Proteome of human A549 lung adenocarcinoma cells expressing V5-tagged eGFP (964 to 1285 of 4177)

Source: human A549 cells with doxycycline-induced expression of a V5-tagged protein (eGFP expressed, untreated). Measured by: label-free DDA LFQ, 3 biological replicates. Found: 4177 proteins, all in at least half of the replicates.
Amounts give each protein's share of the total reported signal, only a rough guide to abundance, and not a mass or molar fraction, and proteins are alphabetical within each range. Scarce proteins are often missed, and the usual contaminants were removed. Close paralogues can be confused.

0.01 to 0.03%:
gene name,protein name
AATF,Protein AATF
ABCC1,Multidrug resistance-associated protein 1
ABCD3,ATP-binding cassette sub-family D member 3
ABCE1,ATP-binding cassette sub-family E member 1
ABHD10,"Palmitoyl-protein thioesterase ABHD10, mitochondrial"
ABHD12,Lysophosphatidylserine lipase ABHD12
ACADSB,"Short/branched chain specific acyl-CoA dehydrogenase, mitochondrial"
ACIN1,Apoptotic chromatin condensation inducer in the nucleus
ACOX1,Peroxisomal acyl-coenzyme A oxidase 1
ACTL6A,Actin-like protein 6A
ADH5,Alcohol dehydrogenase class-3
ADRM1,Proteasomal ubiquitin receptor ADRM1
AFG3L2,Mitochondrial inner membrane m-AAA protease component AFG3L2
AGFG1,Arf-GAP domain and FG repeat-containing protein 1
AGMAT,"Guanidino acid hydrolase, mitochondrial"
AHNAK2,Protein AHNAK2
AIMP1,Aminoacyl tRNA synthase complex-interacting multifunctional protein 1
ALDH7A1,Alpha-aminoadipic semialdehyde dehydrogenase
API5,Apoptosis inhibitor 5
ARCN1,Coatomer subunit delta
ARF5,ADP-ribosylation factor 5
ARPC3,Actin-related protein 2/3 complex subunit 3
ATAD3A,ATPase family AAA domain-containing protein 3A
ATP2B1,Plasma membrane calcium-transporting ATPase 1
ATP5MK,"ATP synthase F(0) complex subunit k, mitochondrial"
ATP5PD,"ATP synthase peripheral stalk subunit d, mitochondrial"
ATP6V1A,V-type proton ATPase catalytic subunit A
ATXN2L,Ataxin-2-like protein
AUP1,Lipid droplet-regulating VLDL assembly factor AUP1
BAG2,BAG family molecular chaperone regulator 2
BAG6,Large proline-rich protein BAG6
BAZ1B,Tyrosine-protein kinase BAZ1B
CAPN1,Calpain-1 catalytic subunit
CBX5,Chromobox protein homolog 5
CCAR2,Cell cycle and apoptosis regulator protein 2
CDC5L,Cell division cycle 5-like protein
CDH1,Cadherin-1
CDK1,Cyclin-dependent kinase 1
CDS2,Phosphatidate cytidylyltransferase 2
CDV3,Protein CDV3 homolog
CEBPZ,CCAAT/enhancer-binding protein zeta
CHCHD3,MICOS complex subunit MIC19
CHCHD4,Mitochondrial intermembrane space import and assembly protein 40
CISD2,CDGSH iron-sulfur domain-containing protein 2
CLIC4,Chloride intracellular channel protein 4
CLINT1,Clathrin interactor 1
CLPP,"ATP-dependent Clp protease proteolytic subunit, mitochondrial"
CLPX,"ATP-dependent clpX-like chaperone, mitochondrial"
CNDP2,Cytosolic non-specific dipeptidase
CNP,"2',3'-cyclic-nucleotide 3'-phosphodiesterase"
CNTN1,Contactin-1
COPA,Coatomer subunit alpha
COPE,Coatomer subunit epsilon
CORO1B,Coronin-1B
COTL1,Coactosin-like protein
CPOX,"Oxygen-dependent coproporphyrinogen-III oxidase, mitochondrial"
CPSF6,Cleavage and polyadenylation specificity factor subunit 6
CPT1A,"Carnitine O-palmitoyltransferase 1, liver isoform"
CRK,Adapter molecule crk
CTPS1,CTP synthase 1
CTSC,Dipeptidyl peptidase 1
CTSL,Procathepsin L
CYP51A1,Lanosterol 14-alpha demethylase
DBN1,Drebrin
DCTN2,Dynactin subunit 2
DCTPP1,dCTP pyrophosphatase 1
DDX23,Probable ATP-dependent RNA helicase DDX23
DDX24,ATP-dependent RNA helicase DDX24
DDX27,Probable ATP-dependent RNA helicase DDX27
DDX39A,ATP-dependent RNA helicase DDX39A
DDX42,ATP-dependent RNA helicase DDX42
DDX46,Probable ATP-dependent RNA helicase DDX46
DDX56,Probable ATP-dependent RNA helicase DDX56
DNAJA3,"DnaJ homolog subfamily A member 3, mitochondrial"
DNAJB11,DnaJ homolog subfamily B member 11
DNAJC8,DnaJ homolog subfamily C member 8
DSG2,Desmoglein-2
EHD1,EH domain-containing protein 1
EIF2AK2,"Interferon-induced, double-stranded RNA-activated protein kinase"
EIF3F,Eukaryotic translation initiation factor 3 subunit F
EIF3J,Eukaryotic translation initiation factor 3 subunit J
EIF3K,Eukaryotic translation initiation factor 3 subunit K
EIF4G2,Eukaryotic translation initiation factor 4 gamma 2
EIF5,Eukaryotic translation initiation factor 5
ENOPH1,Enolase-phosphatase E1
EPB41L1,Band 4.1-like protein 1
EPB41L2,Band 4.1-like protein 2
ESYT2,Extended synaptotagmin-2
EWSR1,RNA-binding protein EWS
FAM50A,Protein FAM50A
FECH,"Ferrochelatase, mitochondrial"
FTH1,Ferritin heavy chain
FTSJ3,pre-rRNA 2'-O-ribose RNA methyltransferase FTSJ3
FUBP3,Far upstream element-binding protein 3
GARS1,Glycine--tRNA ligase
GATD3,"Glutamine amidotransferase-like class 1 domain-containing protein 3, mitochondrial"
GCLM,Glutamate--cysteine ligase regulatory subunit
GFM1,"Elongation factor G, mitochondrial"
GFPT1,Glutamine--fructose-6-phosphate aminotransferase [isomerizing] 1
GIT1,ARF GTPase-activating protein GIT1
GLOD4,Glyoxalase domain-containing protein 4
GMPS,GMP synthase [glutamine-hydrolyzing]
GNAI1,Guanine nucleotide-binding protein G(i) subunit alpha-1
GNAS,Guanine nucleotide-binding protein G(s) subunit alpha isoforms short
GNG5,Guanine nucleotide-binding protein G(I)/G(S)/G(O) subunit gamma-5
GNS,N-acetylglucosamine-6-sulfatase
GORASP2,Golgi reassembly-stacking protein 2
GOT1,"Aspartate aminotransferase, cytoplasmic"
GPD2,"Glycerol-3-phosphate dehydrogenase, mitochondrial"
GTPBP4,GTP-binding protein 4
HACD2,Very-long-chain (3R)-3-hydroxyacyl-CoA dehydratase 2
HAT1,Histone acetyltransferase type B catalytic subunit
HCCS,Holocytochrome c-type synthase
HDAC1,Histone deacetylase 1
HEATR1,HEAT repeat-containing protein 1
HGD,"Homogentisate 1,2-dioxygenase"
HKDC1,Hexokinase HKDC1
HM13,Signal peptide peptidase
HMGCS1,"Hydroxymethylglutaryl-CoA synthase, cytoplasmic"
HMGN1,Non-histone chromosomal protein HMG-14
HMOX2,Heme oxygenase 2
HPRT1,Hypoxanthine-guanine phosphoribosyltransferase
HSDL2,Hydroxysteroid dehydrogenase-like protein 2
HSPA2,Heat shock-related 70 kDa protein 2
HTATIP2,Protein HTATIP2
HYOU1,Hypoxia up-regulated protein 1
HYPK,Huntingtin-interacting protein K
IDE,Insulin-degrading enzyme
IGFBP4,Insulin-like growth factor-binding protein 4
IL18,Interleukin-18
ILK,Scaffold protein ILK
INF2,Inverted formin-2
IRF2BP2,Interferon regulatory factor 2-binding protein 2
IST1,IST1 homolog
ITGA6,Integrin alpha-6
ITPA,Inosine triphosphate pyrophosphatase
JAGN1,Protein jagunal homolog 1
JPT2,Jupiter microtubule associated homolog 2
KIF3B,Kinesin-like protein KIF3B
KIF5B,Kinesin-1 heavy chain
KRAS,GTPase KRas
LAMC1,Laminin subunit gamma-1
LAMP2,Lysosome-associated membrane glycoprotein 2
LAMTOR5,Ragulator complex protein LAMTOR5
LETM1,Mitochondrial proton/calcium exchanger protein
LRRC47,Leucine-rich repeat-containing protein 47
LRRFIP1,Leucine-rich repeat flightless-interacting protein 1
LYAR,Cell growth-regulating nucleolar protein
LYPLA1,Acyl-protein thioesterase 1
MAIP1,"m-AAA protease-interacting protein 1, mitochondrial"
MAP7,Ensconsin
METAP2,Methionine aminopeptidase 2
METTL15,12S rRNA N(4)-cytidine methyltransferase METTL15
MMGT1,ER membrane protein complex subunit 5
MPHOSPH10,U3 small nucleolar ribonucleoprotein protein MPP10
MPST,3-mercaptopyruvate sulfurtransferase
MRM1,"rRNA methyltransferase 1, mitochondrial"
MRPL14,Large ribosomal subunit protein uL14m
MRPL27,Large ribosomal subunit protein bL27m
MRPL28,Large ribosomal subunit protein bL28m
MRPL3,Large ribosomal subunit protein uL3m
MRPL4,Large ribosomal subunit protein uL4m
MRPL46,Large ribosomal subunit protein mL46
MRPL47,Large ribosomal subunit protein uL29m
MRPS11,Small ribosomal subunit protein uS11m
MRPS2,Small ribosomal subunit protein uS2m
MRPS23,Small ribosomal subunit protein mS23
MRPS26,Small ribosomal subunit protein mS26
MRPS34,Small ribosomal subunit protein mS34
MRPS7,Small ribosomal subunit protein uS7m
MRPS9,Small ribosomal subunit protein uS9m
MRTO4,mRNA turnover protein 4 homolog
MSI2,RNA-binding protein Musashi homolog 2
MTDH,Protein LYRIC
MTREX,Exosome RNA helicase MTR4
MTX2,Metaxin-2
MYL12B/MYL12A,Myosin regulatory light chain 12B
MYO18A,Unconventional myosin-XVIIIa
NAMPT,Nicotinamide phosphoribosyltransferase
NANS,N-acetylneuraminate-9-phosphate synthase
NAP1L4,Nucleosome assembly protein 1-like 4
NAPA,Alpha-soluble NSF attachment protein
NASP,Nuclear autoantigenic sperm protein
NDUFA10,"NADH dehydrogenase [ubiquinone] 1 alpha subcomplex subunit 10, mitochondrial"
NDUFAF2,NADH dehydrogenase [ubiquinone] 1 alpha subcomplex assembly factor 2
NDUFB11,"NADH dehydrogenase [ubiquinone] 1 beta subcomplex subunit 11, mitochondrial"
NDUFB4,NADH dehydrogenase [ubiquinone] 1 beta subcomplex subunit 4
NDUFB5,"NADH dehydrogenase [ubiquinone] 1 beta subcomplex subunit 5, mitochondrial"
NDUFC2/NDUFC2-KCTD14,NADH dehydrogenase [ubiquinone] 1 subunit C2
NDUFS4,"NADH dehydrogenase [ubiquinone] iron-sulfur protein 4, mitochondrial"
NEDD8,Ubiquitin-like protein NEDD8
NFU1,"NFU1 iron-sulfur cluster scaffold homolog, mitochondrial"
NIT2,Omega-amidase NIT2
NLN,"Neurolysin, mitochondrial"
NME4,"Nucleoside diphosphate kinase, mitochondrial"
NNMT,Nicotinamide N-methyltransferase
NOC2L,Nucleolar complex protein 2 homolog
NOC3L,Nucleolar complex protein 3 homolog
NOC4L,Nucleolar complex protein 4 homolog
NOMO2/NOMO3,BOS complex subunit NOMO2
NOP10,H/ACA ribonucleoprotein complex subunit 3
NOP16,Nucleolar protein 16
NSF,Vesicle-fusing ATPase
NT5C2,Cytosolic purine 5'-nucleotidase
NUDT21,Cleavage and polyadenylation specificity factor subunit 5
NUDT5,ADP-sugar pyrophosphatase
NUP62,Nuclear pore glycoprotein p62
NUP93,Nuclear pore complex protein Nup93
OCIAD1,OCIA domain-containing protein 1
OCIAD2,OCIA domain-containing protein 2
PABPC4,Polyadenylate-binding protein 4
PABPN1/BCL2L2,Polyadenylate-binding protein 2
PCYOX1,Prenylcysteine oxidase 1
PDCD11,Protein RRP5 homolog
PDCD6,Programmed cell death protein 6
PECR,Peroxisomal trans-2-enoyl-CoA reductase
PFAS,Phosphoribosylformylglycinamidine synthase
PHF5A,PHD finger-like domain-containing protein 5A
PHGDH,D-3-phosphoglycerate dehydrogenase
PLIN3,Perilipin-3
PLS1,Plastin-1
PNP,Purine nucleoside phosphorylase
PNPO,Pyridoxine-5'-phosphate oxidase
PNPT1,"Polyribonucleotide nucleotidyltransferase 1, mitochondrial"
POFUT1,GDP-fucose protein O-fucosyltransferase 1
POLDIP2,Polymerase delta-interacting protein 2
POLR2E,"DNA-directed RNA polymerases I, II, and III subunit RPABC1"
PPM1G,Protein phosphatase 1G
PPP1CB,Serine/threonine-protein phosphatase PP1-beta catalytic subunit
PPP2CA,Serine/threonine-protein phosphatase 2A catalytic subunit alpha isoform
PPP5C,Serine/threonine-protein phosphatase 5
PSAT1,Phosphoserine aminotransferase
PSMA2,Proteasome subunit alpha type-2
PSMB4,Proteasome subunit beta type-4
PSMC1,26S proteasome regulatory subunit 4
PSMC2,26S proteasome regulatory subunit 7
PSMD1,26S proteasome non-ATPase regulatory subunit 1
PSMD10,26S proteasome non-ATPase regulatory subunit 10
PSMD12,26S proteasome non-ATPase regulatory subunit 12
PSMD14,26S proteasome non-ATPase regulatory subunit 14
PSMD4,26S proteasome non-ATPase regulatory subunit 4
PSMD8,26S proteasome non-ATPase regulatory subunit 8
PSMD9,26S proteasome non-ATPase regulatory subunit 9
PTRHD1,Putative peptidyl-tRNA hydrolase PTRHD1
PUM3,Pumilio homolog 3
PYCR1,"Pyrroline-5-carboxylate reductase 1, mitochondrial"
QARS1,Glutamine--tRNA ligase
RAB7A,Ras-related protein Rab-7a
RAD23B,UV excision repair protein RAD23 homolog B
RALA,Ras-related protein Ral-A
RBM10,RNA-binding protein 10
RBM12B,RNA-binding protein 12B
RBM17,Splicing factor 45
RBM25,RNA-binding protein 25
RBM28,RNA-binding protein 28
RBM4,RNA-binding protein 4
RPA1,Replication protein A 70 kDa DNA-binding subunit
RPL38,Large ribosomal subunit protein eL38
RPS24,Small ribosomal subunit protein eS24
RRM1,Ribonucleoside-diphosphate reductase large subunit
RRP12,RRP12-like protein
SAR1B,Small COPII coat GTPase SAR1B
SART1,U4/U6.U5 tri-snRNP-associated protein 1
SCAMP3,Secretory carrier-associated membrane protein 3
SDC1,Syndecan-1
SEC13,Protein SEC13 homolog
SEC23A,Protein transport protein Sec23A
SEPTIN7,Septin-7
SERF2,Small EDRK-rich factor 2
SF3B4,Splicing factor 3B subunit 4
SF3B5,Splicing factor 3B subunit 5
SKIC8,Superkiller complex protein 8
SLC27A2,Long-chain fatty acid transport protein 2
SLC38A10,Solute carrier family 38 member 10
SLTM,SAFB-like transcription modulator
SMAP,Small acidic protein
SMARCC2,SWI/SNF complex subunit SMARCC2
SMC2,Structural maintenance of chromosomes protein 2
SMU1,WD40 repeat-containing protein SMU1
SNRPA1,U2 small nuclear ribonucleoprotein A'
SNX12,Sorting nexin-12
SPTLC1,Serine palmitoyltransferase 1
SQOR,"Sulfide:quinone oxidoreductase, mitochondrial"
SRC,Proto-oncogene tyrosine-protein kinase Src
SRSF5,Serine/arginine-rich splicing factor 5
SRSF9,Serine/arginine-rich splicing factor 9
SRXN1,Sulfiredoxin-1
STAT1,Signal transducer and activator of transcription 1-alpha/beta
STIM1,Stromal interaction molecule 1
STOM,Stomatin
SUCLG2,"Succinate--CoA ligase [GDP-forming] subunit beta, mitochondrial"
SUPT16H,FACT complex subunit SPT16
TARS1,"Threonine--tRNA ligase 1, cytoplasmic"
TBL2,Transducin beta-like protein 2
TBRG4,FAST kinase domain-containing protein 4
TFG,Protein TFG
TM9SF2,Transmembrane 9 superfamily member 2
TMED4,Transmembrane emp24 domain-containing protein 4
TMEM214,Transmembrane protein 214
TMEM43,Transmembrane protein 43
TMX2,Thioredoxin-related transmembrane protein 2
TOMM20,Mitochondrial import receptor subunit TOM20 homolog
TOR1AIP1,Torsin-1A-interacting protein 1
TOR1AIP2,Torsin-1A-interacting protein 2
TPP1,Tripeptidyl-peptidase 1
TPR,Nucleoprotein TPR
TRIR,Telomerase RNA component interacting RNase
TSFM,"Elongation factor Ts, mitochondrial"
TSPO,Translocator protein
TUBB2A,Tubulin beta-2A chain
TXN2,"Thioredoxin, mitochondrial"
TXNDC12,Thioredoxin domain-containing protein 12
UBQLN1,Ubiquilin-1
UGGT1,UDP-glucose:glycoprotein glucosyltransferase 1
USP39,Ubiquitin carboxyl-terminal hydrolase 39
USP5,Ubiquitin carboxyl-terminal hydrolase 5
UTP18,U3 small nucleolar RNA-associated protein 18 homolog
VASP,Vasodilator-stimulated phosphoprotein
VPS26A,Vacuolar protein sorting-associated protein 26A
YTHDF3,YTH domain-containing family protein 3
ZC3H18,Zinc finger CCCH domain-containing protein 18
ZC3HAV1L,Zinc finger CCCH-type antiviral protein 1-like